# pqsD – Anthraniloyl-CoA anthraniloyltransferase in Pseudomonas aeruginosa

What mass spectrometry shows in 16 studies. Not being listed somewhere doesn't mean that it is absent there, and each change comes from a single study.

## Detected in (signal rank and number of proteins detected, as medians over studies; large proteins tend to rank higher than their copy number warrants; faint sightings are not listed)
- cultured cells  rank 490 of 2800 (14 studies, middle half 330 to 980)
- cultured cells (Pseudomonas aeruginosa with Pseudomonas phage phiKZ)  rank 1200 of 3300 (1 study)
- pellicle biofilm  rank 1200 of 1800 (1 study)

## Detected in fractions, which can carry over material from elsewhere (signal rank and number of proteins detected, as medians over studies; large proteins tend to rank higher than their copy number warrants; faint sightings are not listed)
- cultured cells, polyphosphate granule-enriched pellet  rank 220 of 720 (1 study)
- cultured cells, membranes  rank 590 of 3600 (1 study)

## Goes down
- Pseudomonas aeruginosa PA14 cultures; SsoPox W263I lactonase vs inactive SsoPox 5A8: 4.9-fold (n=4)
- Pseudomonas aeruginosa PA14 cultures; SsoPox W263I plus GcL lactonases vs inactive SsoPox 5A8: 3.9-fold (n=4)
- Pseudomonas aeruginosa cultured in LB medium to early stationary phase; oxaborole-resistant mutant 11 vs wild type: 1.5-fold (n=4)
- Pseudomonas aeruginosa PAO1 cells; 10 µM D3 vs DMSO: 1.8-fold (n=4)

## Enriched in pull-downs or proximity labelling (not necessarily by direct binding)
- streptavidin enrichments of D3 probe-labelled proteins from Pseudomonas aeruginosa PAO1 cells; 10 µM D3 probe enrichment vs DMSO: 3.1-fold (n=4)